Homo sapiens Ninein-like protein (NINL)

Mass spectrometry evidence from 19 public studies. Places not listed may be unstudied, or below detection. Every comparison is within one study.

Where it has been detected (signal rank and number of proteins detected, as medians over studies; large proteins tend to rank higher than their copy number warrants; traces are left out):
chorionic villi: no. 55 of 1500 (1 study)
decidua: no. 670 of 1900 (1 study)
urinary bladder: no. 740 of 1600 (1 study)
MD55A3 cells: no. 2000 of 7700 (1 study)
colon submucosa/wall: no. 1300 of 3000 (1 study)
adrenal gland: no. 2300 of 6300 (1 study)
iPSC-derived cardiomyocytes: no. 4500 of 8600 (2 studies, 1700 to 7300)
22Rv1 cells: no. 4400 of 7300 (1 study)
embryoid bodies: no. 5400 of 9500 (1 study)
induced pluripotent stem cells: no. 5600 of 8800 (2 studies)
T-REx-293 cells: no. 6000 of 8900 (1 study)

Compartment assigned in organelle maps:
nucleus (UniProt gives cytoplasm and cytoskeleton): NCI-H1568 cells

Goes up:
doxycycline-induced SPG7 E409Q vs uninduced (DMSO) [human HEK cells with inducible His-tagged SPG7]: 1.9x (n=5)
day 17 of differentiation vs day 0 [human induced pluripotent stem cells differentiated into keratinocytes in culture]: 2.1x (n=5)

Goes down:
narciclasine (24 h) vs DMSO [human HMC3 microglial cells]: 1.7x (n=3)
Torin2 (24 h) vs DMSO [human HMC3 microglial cells]: 2x (n=3)
day 1 vs day 0 of neuronal differentiation [H9 human embryonic stem cells differentiating into induced neurons by NGN2 induction]: 1.6x (n=2)
day 2 vs day 0 of neuronal differentiation [H9 human embryonic stem cells differentiating into induced neurons by NGN2 induction]: 2.1x (n=2)
day 4 vs day 0 of neuronal differentiation [H9 human embryonic stem cells differentiating into induced neurons by NGN2 induction]: 1.8x (n=2)
day 6 vs day 0 of neuronal differentiation [H9 human embryonic stem cells differentiating into induced neurons by NGN2 induction]: 1.4x (n=2); this study has 3 more such comparisons
iPSC-derived endothelial cells (day 21) vs undifferentiated iPSCs [human iPSC-derived endothelial cells vs human induced pluripotent stem cells]: quantified only in iPSC (n=3)
passage 0 vs day 17 of differentiation [human induced pluripotent stem cells differentiated into keratinocytes in culture]: 4.2x (n=5)

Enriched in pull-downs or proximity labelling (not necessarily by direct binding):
lysosomal APEX2 (LAMP1) vs cytosolic APEX2 (NES) [streptavidin pull-downs of APEX2-biotinylated proteins from human HEK293T cells]: 9x (n=3)